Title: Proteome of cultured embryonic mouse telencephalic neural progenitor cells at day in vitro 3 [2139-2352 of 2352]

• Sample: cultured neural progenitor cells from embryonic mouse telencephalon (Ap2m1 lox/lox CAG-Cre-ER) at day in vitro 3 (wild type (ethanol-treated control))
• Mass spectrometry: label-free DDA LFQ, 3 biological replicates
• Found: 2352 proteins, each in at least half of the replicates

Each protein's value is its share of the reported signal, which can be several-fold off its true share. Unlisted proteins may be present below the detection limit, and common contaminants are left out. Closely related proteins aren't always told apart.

Symbol,Description,Share (ppm)
Naa38,"N-alpha-acetyltransferase 38, NatC auxiliary subunit",12
Babam1,BRISC and BRCA1-A complex member 1,12
Tmed2,Transmembrane emp24 domain-containing protein 2,12
Usp19,Ubiquitin carboxyl-terminal hydrolase 19,12
Pdha1,"Pyruvate dehydrogenase E1 component subunit alpha, somatic form, mitochondrial",12
Nol11,Nucleolar protein 11,12
Ankrd28,Serine/threonine-protein phosphatase 6 regulatory ankyrin repeat subunit A,12
Wbp2,WW domain-binding protein 2,12
Psme3ip1,PSME3-interacting protein,12
Wdr3,WD repeat-containing protein 3,12
Htra1,Serine protease HTRA1,12
Gnas,Guanine nucleotide-binding protein G(s) subunit alpha isoforms short,12
Atg4b,Cysteine protease ATG4B,12
Selenof,Selenoprotein F,12
Pml,Protein PML,12
Exosc9,Exosome complex component RRP45,12
Rbpj,Recombining binding protein suppressor of hairless,12
Anxa6,Annexin A6,12
Aamdc,Mth938 domain-containing protein,12
Kif4,Chromosome-associated kinesin KIF4,12
Snap29,Synaptosomal-associated protein 29,11
Rpn2,Dolichyl-diphosphooligosaccharide--protein glycosyltransferase subunit 2,11
Bles03,UPF0696 protein C11orf68 homolog,11
Ube2a,Ubiquitin-conjugating enzyme E2 A,11
Dctpp1,dCTP pyrophosphatase 1,11
Uap1,UDP-N-acetylhexosamine pyrophosphorylase,11
Pck2,"Phosphoenolpyruvate carboxykinase [GTP], mitochondrial",11
Fam50a,Protein FAM50A,11
Polr2g,DNA-directed RNA polymerase II subunit RPB7,11
Exosc6,Exosome complex component MTR3,11
Ctsz,Cathepsin Z,11
Vps45,Vacuolar protein sorting-associated protein 45,11
Drap1,Dr1-associated corepressor,11
Col14a1,Collagen alpha-1(XIV) chain,11
Sox9,Transcription factor SOX-9,11
Commd10,COMM domain-containing protein 10,11
Mtr,Methionine synthase,11
Emilin1,EMILIN-1,10
Med23,Mediator of RNA polymerase II transcription subunit 23,10
Gabpa,GA-binding protein alpha chain,10
Q922M7,Ashwin,10
Qtrt1,Queuine tRNA-ribosyltransferase catalytic subunit 1,10
Cox5a,"Cytochrome c oxidase subunit 5A, mitochondrial",10
Gopc,Golgi-associated PDZ and coiled-coil motif-containing protein,10
Arfgap3,ADP-ribosylation factor GTPase-activating protein 3,10
Tyms,Thymidylate synthase,10
Parn,Poly(A)-specific ribonuclease PARN,10
Pole3,DNA polymerase epsilon subunit 3,10
Rptor,Regulatory-associated protein of mTOR,10
Cyth2/Cyth1/Cyth3,Cytohesin-2,10
Cyhr1,Cysteine and histidine-rich protein 1,10
Alkbh5,RNA demethylase ALKBH5,10
Hmg20a,High mobility group protein 20A,10
Chmp7,Charged multivesicular body protein 7,10
Prim2,DNA primase large subunit,10
Yrdc,Threonylcarbamoyl-AMP synthase,10
Fis1,Mitochondrial fission 1 protein,10
Gstz1,Maleylacetoacetate isomerase,9.9
Pitpnc1,Cytoplasmic phosphatidylinositol transfer protein 1,9.9
Derpc,Decreased expression in renal and prostate cancer protein,9.8
Pde6d,"Retinal rod rhodopsin-sensitive cGMP 3',5'-cyclic phosphodiesterase subunit delta",9.8
Gnl3,Guanine nucleotide-binding protein-like 3,9.8
Sh3glb2,Endophilin-B2,9.8
Polr2d,DNA-directed RNA polymerase II subunit RPB4,9.7
Snx4,Sorting nexin-4,9.6
Tdp1,Tyrosyl-DNA phosphodiesterase 1,9.6
Sh3kbp1,SH3 domain-containing kinase-binding protein 1,9.6
Ints14,Integrator complex subunit 14,9.4
Ddx47,Probable ATP-dependent RNA helicase DDX47,9.4
Celf4,CUGBP Elav-like family member 4,9.4
Nop2,28S rRNA (cytosine-C(5))-methyltransferase,9.4
Wbp4,WW domain-binding protein 4,9.2
Trim3,Tripartite motif-containing protein 3,9.2
Eif1b,Eukaryotic translation initiation factor 1b,9.2
Lum,Lumican,9.2
Mapk8ip3,C-Jun-amino-terminal kinase-interacting protein 3,9.2
Wdr54,WD repeat-containing protein 54,9.1
Adar,Double-stranded RNA-specific adenosine deaminase,9
Hbs1l,HBS1-like protein,8.9
Ccdc88a,Girdin,8.8
Virma,Protein virilizer homolog,8.7
Igfbp3,Insulin-like growth factor-binding protein 3,8.6
Cfap20,Cilia- and flagella-associated protein 20,8.6
Wdr48,WD repeat-containing protein 48,8.6
Mgp,Matrix Gla protein,8.5
Mix23,Protein MIX23,8.4
Tex10,Testis-expressed protein 10,8.4
Commd7,COMM domain-containing protein 7,8.3
Kdm4b,Lysine-specific demethylase 4B,8.3
Rassf2,Ras association domain-containing protein 2,8.2
Cdk13,Cyclin-dependent kinase 13,8.1
Paf1,RNA polymerase II-associated factor 1 homolog,8
Utp15,U3 small nucleolar RNA-associated protein 15 homolog,8
Cetn3,Centrin-3,7.9
Ogn,Mimecan,7.9
Scrn2,Secernin-2,7.9
Ints9,Integrator complex subunit 9,7.9
Egln1,Egl nine homolog 1,7.9
Rab21,Ras-related protein Rab-21,7.8
Chchd3,MICOS complex subunit Mic19,7.8
Ankmy2,Ankyrin repeat and MYND domain-containing protein 2,7.7
Pdcl,Phosducin-like protein,7.7
Exoc7,Exocyst complex component 7,7.7
Fbxw8,F-box/WD repeat-containing protein 8,7.7
Cdc123,Translation initiation factor eIF2 assembly protein,7.7
Sbf1,Myotubularin-related protein 5,7.7
Glrx,Glutaredoxin-1,7.6
Ogdh,2-oxoglutarate dehydrogenase complex component E1,7.6
Trmt1l,tRNA (guanine(27)-N(2))-dimethyltransferase,7.5
Pmf1,Polyamine-modulated factor 1,7.5
Lrpprc,"Leucine-rich PPR motif-containing protein, mitochondrial",7.5
Dido1,Death-inducer obliterator 1,7.5
Lrrfip1,Leucine-rich repeat flightless-interacting protein 1,7.4
Necap2,Adaptin ear-binding coat-associated protein 2,7.4
Cttnbp2nl,CTTNBP2 N-terminal-like protein,7.3
Ptpn9,Tyrosine-protein phosphatase non-receptor type 9,7.2
Commd5,COMM domain-containing protein 5,7.2
Dpp9,Dipeptidyl peptidase 9,7.2
Nelfa,Negative elongation factor A,7.2
Kti12,Protein KTI12 homolog,7.2
Dpp8,Dipeptidyl peptidase 8,7.2
Ctsl,Procathepsin L,7.1
Cyb5r3,NADH-cytochrome b5 reductase 3,7
Kank2,KN motif and ankyrin repeat domain-containing protein 2,7
Prkag1,5'-AMP-activated protein kinase subunit gamma-1,6.9
Abcf3,ATP-binding cassette sub-family F member 3,6.9
Shoc2,Leucine-rich repeat protein SHOC-2,6.8
P3h3,Prolyl 3-hydroxylase 3,6.8
Tprkb,EKC/KEOPS complex subunit Tprkb,6.7
Prex1,"Phosphatidylinositol 3,4,5-trisphosphate-dependent Rac exchanger 1 protein",6.7
Arhgap5,Rho GTPase-activating protein 5,6.6
Dennd10,DENN domain-containing protein 10,6.6
Ada,Adenosine deaminase,6.6
Dhcr7,7-dehydrocholesterol reductase,6.6
Nacc1,Nucleus accumbens-associated protein 1,6.5
Xrcc5,X-ray repair cross-complementing protein 5,6.5
Plcb3,"1-phosphatidylinositol 4,5-bisphosphate phosphodiesterase beta-3",6.4
Ints4,Integrator complex subunit 4,6.4
Lsm1,U6 snRNA-associated Sm-like protein LSm1,6.4
Ccnd2,G1/S-specific cyclin-D2,6.4
Snf8,Vacuolar-sorting protein SNF8,6.3
Tom1,Target of Myb1 membrane trafficking protein,6.3
Cdc42ep4,Cdc42 effector protein 4,6.3
Srek1,Splicing regulatory glutamine/lysine-rich protein 1,6.3
Pbx3,Pre-B-cell leukemia transcription factor 3,6.3
Nifk,MKI67 FHA domain-interacting nucleolar phosphoprotein,6.3
Grk2,Beta-adrenergic receptor kinase 1,6.3
Stk4,Serine/threonine-protein kinase 4,6.3
Smyd5,Protein-lysine N-trimethyltransferase SMYD5,6.2
Dnajc3,DnaJ homolog subfamily C member 3,6.1
Aldh1a7/Aldh1a1,"Aldehyde dehydrogenase, cytosolic 1",6.1
Arf2,ADP-ribosylation factor 2,6
Ngly1,Peptide-N(4)-(N-acetyl-beta-glucosaminyl)asparagine amidase,6
Tsc22d4,TSC22 domain family protein 4,6
Gpc2,Glypican-2,6
Celf3,CUGBP Elav-like family member 3,5.9
Plbd2,Putative phospholipase B-like 2,5.9
Zc3h11a,Zinc finger CCCH domain-containing protein 11A,5.8
Cpne1,Copine-1,5.8
Npepl1,Probable aminopeptidase NPEPL1,5.7
Kifap3,Kinesin-associated protein 3,5.6
Prpf39,Pre-mRNA-processing factor 39,5.6
Abat,"4-aminobutyrate aminotransferase, mitochondrial",5.6
Ubr2,E3 ubiquitin-protein ligase UBR2,5.6
Spart,Spartin,5.5
Chaf1a,Chromatin assembly factor 1 subunit A,5.5
Ivns1abp,Influenza virus NS1A-binding protein homolog,5.4
Lrrc41,Leucine-rich repeat-containing protein 41,5.4
Dock5,Dedicator of cytokinesis protein 5,5.3
Casp2,Caspase-2,5.3
Tecr,Very-long-chain enoyl-CoA reductase,5.2
Pfkp,"ATP-dependent 6-phosphofructokinase, platelet type",5
Heatr5a,HEAT repeat-containing protein 5A,5
Fer,Tyrosine-protein kinase Fer,4.8
Atp6v1c1,V-type proton ATPase subunit C 1,4.8
Synpo,Synaptopodin,4.8
Commd8,COMM domain-containing protein 8,4.8
Ankrd44,Serine/threonine-protein phosphatase 6 regulatory ankyrin repeat subunit B,4.7
Sh2b1,SH2B adapter protein 1,4.7
Papss2,Bifunctional 3'-phosphoadenosine 5'-phosphosulfate synthase 2,4.6
Lrch3,DISP complex protein LRCH3,4.6
Pi4kb,Phosphatidylinositol 4-kinase beta,4.6
Zw10,Centromere/kinetochore protein zw10 homolog,4.6
Thumpd3,tRNA (guanine(6)-N(2))-methyltransferase THUMP3,4.5
Med27,Mediator of RNA polymerase II transcription subunit 27,4.4
Prp4k,Serine/threonine-protein kinase PRP4 homolog,4.4
Ppp6r1,Serine/threonine-protein phosphatase 6 regulatory subunit 1,4.4
Arhgap17,Rho GTPase-activating protein 17,4.3
Tubgcp3,Gamma-tubulin complex component 3,4.3
Ipo8,Importin-8,4.2
Mrc2,C-type mannose receptor 2,4.1
Rab3il1,Guanine nucleotide exchange factor for Rab-3A,4
Q9CYI0,Protein Njmu-R1,4
Vps51,Vacuolar protein sorting-associated protein 51 homolog,3.9
Kntc1,Kinetochore-associated protein 1,3.9
Zzef1,Zinc finger ZZ-type and EF-hand domain-containing protein 1,3.9
Hmgcl,"Hydroxymethylglutaryl-CoA lyase, mitochondrial",3.8
Paip2,Polyadenylate-binding protein-interacting protein 2,3.8
Armc8,Armadillo repeat-containing protein 8,3.7
Gtf2a2,Transcription initiation factor IIA subunit 2,3.7
Nr2f2,COUP transcription factor 2,3.7
Hmbs,Porphobilinogen deaminase,3.7
Ppp4r3b,Serine/threonine-protein phosphatase 4 regulatory subunit 3B,3.6
Med24,Mediator of RNA polymerase II transcription subunit 24,3.5
Xpo6,Exportin-6,3.4
Casp7,Caspase-7,3.2
Pdia5,Protein disulfide-isomerase A5,3.2
Dennd4c,DENN domain-containing protein 4C,3.1
Kif2c/Kif2b,Kinesin-like protein KIF2C,3
Heatr5b,HEAT repeat-containing protein 5B,2.9
Myo9b,Unconventional myosin-IXb,2.7
Unc45a,Protein unc-45 homolog A,2.5
Hemk2,Methyltransferase HEMK2,1.2
Hspa12b,Heat shock 70 kDa protein 12B,0.9